## IGHA1 Immunoglobulin heavy constant alpha 1 in Homo sapiens [P01876] (entries 1 to 210 of 421)

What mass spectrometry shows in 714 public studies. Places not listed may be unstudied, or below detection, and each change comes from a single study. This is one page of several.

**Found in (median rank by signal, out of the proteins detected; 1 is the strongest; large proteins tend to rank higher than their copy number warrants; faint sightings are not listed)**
nasal secretions | rank 2 of 1400 (1 study)
olfactory mucosa | rank 4 of 3300 (1 study)
bronchoalveolar lavage fluid (Homo sapiens with Severe acute respiratory syndrome coronavirus 2) | rank 3 of 720 (1 study)
tear fluid | rank 5 of 1800 (9 studies, middle half 4 to 6)
gingival crevicular fluid | rank 4 of 880 (1 study)
tear fluid and conjunctival cells | rank 5 of 1100 (1 study)
colon goblet cells | rank 13 of 6800 (1 study)
sputum | rank 5 of 960 (5 studies, 1 to 14)
saliva (microbial community with Homo sapiens) | rank 6 of 1100 (1 study)
bronchoalveolar lavage fluid | rank 8 of 1800 (5 studies, 3 to 28)
seroma fluid | rank 3 of 210 (1 study)
proximal colon | rank 9 of 1600 (1 study)
feces (microbial community with Homo sapiens) | rank 4 of 220 (4 studies, 2 to 46)
dermal interstitial fluid | rank 9 of 1300 (1 study)
distal colon | rank 10 of 1600 (1 study)
vertebra | rank 20 of 5700 (1 study)
skull | rank 19 of 5100 (1 study)
gingival crevicular fluid (Homo sapiens with microbial community) | rank 14 of 2500 (1 study)
upper respiratory tract swabs (Homo sapiens with Severe acute respiratory syndrome coronavirus 2) | rank 10 of 1200 (1 study)
mural thrombus | rank 12 of 1700 (1 study)
saliva | rank 6 of 500 (16 studies, middle half 4 to 8)
colon mucosa | rank 20 of 4200 (3 studies, 14 to 41)
surgical drain fluid | rank 13 of 1700 (1 study)
feces | rank 8 of 610 (1 study)
mature scar | rank 13 of 1400 (1 study)
drain fluid | rank 14 of 1500 (1 study)
platelet-rich fibrin | rank 5 of 180 (1 study)
ovary | rank 18 of 2300 (1 study)
breast | rank 17 of 1900 (5 studies, 11 to 45)
gut microbiome (microbial community with Homo sapiens) | rank 12 of 790 (1 study)
ocular surface | rank 18 of 1600 (1 study)
sonicate fluid | rank 21 of 1900 (2 studies, 13 to 29)
ascending colon | rank 24 of 2300 (1 study)
urine | rank 14 of 670 (15 studies, middle half 11 to 20)
uterine fluid | rank 27 of 2400 (1 study)
colon submucosa/wall | rank 31 of 3000 (1 study)
lung tumor | rank 40 of 4700 (5 studies, 14 to 120)
nasopharyngeal swab (Homo sapiens with Severe acute respiratory syndrome coronavirus 2) | rank 6 of 100 (1 study)
colon | rank 41 of 4400 (7 studies, 11 to 57)
blood serum | rank 11 of 310 (35 studies, middle half 9 to 16)
blood plasma | rank 11 of 310 (75 studies, middle half 8 to 14)
lymph | rank 10 of 250 (1 study)
synovial fluid | rank 12 of 310 (3 studies, 6 to 13)
pancreatic tumor | rank 51 of 5100 (4 studies, 30 to 59)
nasal mucosa | rank 46 of 4000 (1 study)
lymph node | rank 33 of 2000 (1 study)
thrombus | rank 31 of 1800 (2 studies, 9 to 53)
colorectal tumor | rank 47 of 4000 (5 studies, 28 to 130)
mammary gland | rank 23 of 950 (1 study)
stool microbiome (microbial community with Homo sapiens) | rank 20 of 720 (1 study)
aortic valve | rank 47 of 3800 (1 study)
gastric tumor stroma | rank 30 of 1500 (1 study)
pelvis | rank 57 of 5400 (1 study)
jejunal mucosa | rank 67 of 6400 (1 study)
lung | rank 45 of 2900 (10 studies, middle half 28 to 75)
abdominal aorta | rank 21 of 600 (1 study)
oral squamous cell carcinoma | rank 58 of 4600 (1 study)
ovarian tumor | rank 74 of 7300 (3 studies, 68 to 170)
lung alveoli | rank 36 of 1700 (1 study)
blood | rank 27 of 950 (3 studies, 25 to 200)
blood plasma (Homo sapiens with Severe acute respiratory syndrome coronavirus 2) | rank 15 of 290 (1 study)
lung adenocarcinoma | rank 62 of 4800 (2 studies, 48 to 75)
head and neck squamous cell carcinoma tumor | rank 86 of 9200 (1 study)
follicular fluid | rank 22 of 590 (2 studies, 17 to 27)
intestine | rank 44 of 2400 (2 studies, 30 to 59)
thyroid | rank 42 of 1900 (3 studies, 33 to 120)
amniotic fluid | rank 40 of 1700 (2 studies, 39 to 42)
trigeminal ganglion | rank 47 of 2300 (1 study)
tumor interstitial fluid | rank 37 of 1400 (2 studies, 33 to 41)
fibroblastic foci | rank 45 of 2000 (2 studies, 28 to 62)
colorectal adenoma | rank 74 of 5200 (2 studies, 43 to 100)
appendix | rank 46 of 2000 (1 study)
duodenum | rank 39 of 1300 (2 studies, 29 to 49)
melanoma | rank 85 of 6100 (2 studies, 47 to 120)
ovarian carcinoma | rank 74 of 4400 (1 study)
terminal ileum | rank 44 of 1500 (1 study)
aqueous humor | rank 30 of 700 (7 studies, 16 to 50)
stool | rank 22 of 370 (1 study)
melanoma tumor | rank 60 of 2700 (1 study)
subcutaneous adipose tissue | rank 74 of 3900 (3 studies, 62 to 1300)
oral squamous cell carcinoma tissue | rank 50 of 1700 (1 study)
medulloblastoma tumor | rank 110 of 8300 (1 study)
vitreous humor | rank 29 of 560 (3 studies, 22 to 37)
dental plaque (microbial community with Homo sapiens) | rank 62 of 2500 (1 study)
tonsil | rank 75 of 3600 (2 studies, 23 to 130)
epithelium overlying fibroblastic foci | rank 63 of 2500 (1 study)
bile | rank 60 of 2000 (2 studies, 11 to 110)
seminal vesicle | rank 57 of 1800 (1 study)
wound fluid | rank 37 of 750 (1 study)
articular cartilage | rank 83 of 3800 (2 studies, 25 to 140)
metastatic pancreatic ductal adenocarcinoma tumor | rank 110 of 7000 (1 study)
cerebrospinal fluid | rank 35 of 650 (33 studies, middle half 24 to 51)
honeycomb cyst airway | rank 82 of 3500 (1 study)
pancreatic stroma | rank 62 of 2000 (1 study)
meninges | rank 72 of 2400 (1 study)
paraganglioma | rank 87 of 3500 (1 study)
vertebral bone marrow | rank 41 of 760 (1 study)
thyroid gland | rank 95 of 4000 (3 studies, 73 to 150)
synovial membrane | rank 130 of 7000 (1 study)
femoral artery | rank 92 of 3600 (1 study)
thoracic aorta | rank 130 of 6800 (1 study)
ileum | rank 91 of 3500 (1 study)
anterior lens capsule | rank 120 of 5500 (1 study)
cervix | rank 37 of 460 (1 study)
anus | rank 88 of 2600 (1 study)
pancreatic tumor stroma | rank 77 of 1900 (1 study)
visceral adipose tissue | rank 86 of 2400 (2 studies, 61 to 110)
dermis | rank 77 of 1800 (2 studies, 61 to 93)
adrenal medulla | rank 91 of 2400 (1 study)
urinary bladder | rank 100 of 3100 (2 studies, 32 to 180)
cerebrospinal fluid (Homo sapiens with Streptococcus pneumoniae) | rank 24 of 160 (1 study)
carotid artery | rank 66 of 1200 (2 studies, 31 to 100)
breast lobules | rank 58 of 900 (1 study)
prostate | rank 98 of 2500 (5 studies, 20 to 670)
pleura | rank 150 of 5500 (1 study)
lymph node perfusate | rank 79 of 1500 (1 study)
skin | rank 88 of 1800 (16 studies, middle half 60 to 110)
exhaled breath condensate | rank 35 of 270 (1 study)
gastric tumor tissue | rank 84 of 1500 (1 study)
sural nerve | rank 67 of 920 (1 study)
gingiva | rank 84 of 1400 (1 study)
gastric tumor tissue immune cells | rank 90 of 1600 (1 study)
infrarenal aorta | rank 110 of 2300 (1 study)
kidney tubulointerstitium | rank 190 of 6800 (1 study)
myocardium | rank 120 of 2800 (1 study)
kidney stone | rank 47 of 400 (1 study)
pancreatic neuroendocrine neoplasm | rank 210 of 7000 (1 study)
alveoli | rank 95 of 1400 (1 study)
exhaled breath condensate (Homo sapiens with Mycobacterium tuberculosis) | rank 42 of 240 (1 study)
right ventricle myocardium | rank 140 of 2600 (1 study)
glomeruli | rank 78 of 790 (5 studies, 47 to 120)
mitral valve | rank 160 of 3000 (1 study)
lung airway cells | rank 110 of 1500 (1 study)
semen | rank 80 of 720 (1 study)
epiretinal membrane | rank 100 of 1200 (1 study)
inner limiting membrane | rank 79 of 670 (1 study)
tumor | rank 240 of 6200 (1 study)
small airway | rank 160 of 2600 (1 study)
uterosacral ligament | rank 93 of 870 (1 study)
pancreatic tumor epithelium | rank 180 of 3200 (1 study)
breast tumor | rank 180 of 3100 (8 studies, middle half 93 to 230)
dental pulp | rank 97 of 870 (1 study)
bile duct | rank 170 of 2800 (2 studies, 62 to 280)
medulloblastoma | rank 300 of 7700 (2 studies, 100 to 500)
peripheral nerve | rank 74 of 450 (1 study)
buccal epithelial cells | rank 74 of 440 (1 study)
glomerulus | rank 140 of 1400 (5 studies, 120 to 250)
skeletal muscle fibers | rank 160 of 2000 (6 studies, 83 to 1100)
left atrial appendage | rank 170 of 2200 (1 study)
carotid atherosclerotic plaque | rank 210 of 3000 (2 studies, 130 to 280)
right atrial appendage | rank 250 of 3900 (1 study)
dental calculus (microbial community with Homo sapiens) | rank 36 of 78 (5 studies, 25 to 64)
kidney | rank 220 of 2700 (10 studies, middle half 97 to 690)
exocrine pancreas parenchyma | rank 210 of 2500 (1 study)
Burkitt lymphoma tumor | rank 290 of 4900 (1 study)
high-grade glioma | rank 250 of 3500 (2 studies, 150 to 360)
seminal plasma | rank 94 of 460 (2 studies, 64 to 120)
adrenal gland | rank 360 of 6300 (3 studies, 110 to 460)
vertebral bone | rank 85 of 360 (1 study)
coronary artery | rank 140 of 880 (1 study)
peritoneum | rank 82 of 320 (1 study)
ileal surface epithelium | rank 150 of 1100 (1 study)
right atrium | rank 340 of 5200 (1 study)
glioblastoma | rank 210 of 2000 (4 studies, 58 to 340)
muscle-tendon tissue | rank 270 of 3000 (1 study)
cerebral thrombus | rank 120 of 530 (1 study)
left ventricle myocardium | rank 270 of 2700 (3 studies, 94 to 1900)
decidua | rank 230 of 1900 (1 study)
liver | rank 390 of 4700 (20 studies, middle half 240 to 600)
heart | rank 300 of 2800 (5 studies, 200 to 340)
articular cartilage superficial zone | rank 63 of 120 (1 study)
dorsolateral prefrontal cortex | rank 310 of 2800 (1 study)
brainstem | rank 370 of 4000 (1 study)
metastatic tumor | rank 270 of 2100 (1 study)
pancreas | rank 470 of 6200 (3 studies, 250 to 1300)
kidney cortex | rank 420 of 4600 (2 studies, 300 to 540)
IVF culture medium | rank 59 of 90 (1 study)
soleus muscle | rank 450 of 4700 (2 studies, 260 to 630)
left ventricle | rank 480 of 5300 (4 studies, 250 to 790)
craniopharyngioma | rank 410 of 3600 (1 study)
cerebral arteries | rank 140 of 430 (1 study)
skeletal muscle interstitial fluid | rank 140 of 380 (1 study)
tubulointerstitium | rank 260 of 1300 (1 study)
red blood cells | rank 160 of 480 (4 studies, 48 to 240)
brain | rank 450 of 3800 (5 studies, 170 to 860)
skin epidermis | rank 110 of 240 (1 study)
placenta | rank 300 of 1600 (3 studies, 170 to 350)
outer annulus fibrosus | rank 300 of 1500 (1 study)
type 1 skeletal muscle fibers | rank 330 of 1900 (1 study)
motor cortex | rank 430 of 3000 (1 study)
esophagus | rank 420 of 2800 (6 studies, 40 to 580)
sweat | rank 250 of 920 (2 studies, 240 to 250)
type 2 skeletal muscle fibers | rank 370 of 1900 (1 study)
perirhinal cortex | rank 590 of 4900 (1 study)
kidney tubules | rank 600 of 5000 (1 study)
palmar fascia | rank 110 of 160 (1 study)
olfactory bulb | rank 480 of 3000 (2 studies, 200 to 760)
arterial media | rank 230 of 670 (1 study)
meningioma | rank 290 of 1100 (3 studies, 160 to 310)
heart left ventricle | rank 490 of 3100 (5 studies, 190 to 920)
glioblastoma tumor | rank 500 of 3100 (1 study)
esophageal epithelium | rank 440 of 2500 (1 study)
small intestine epithelium | rank 270 of 890 (1 study)
spleen | rank 510 of 3200 (1 study)
substantia nigra | rank 520 of 3200 (4 studies, 370 to 740)
blood platelets | rank 420 of 1900 (3 studies, 320 to 1000)
infected red blood cells (Plasmodium falciparum with Homo sapiens) | rank 420 of 1900 (1 study)
CD34+ bone marrow cells | rank 660 of 4100 (1 study)
skeletal muscle | rank 480 of 2100 (17 studies, middle half 340 to 640)
iris | rank 560 of 2800 (1 study)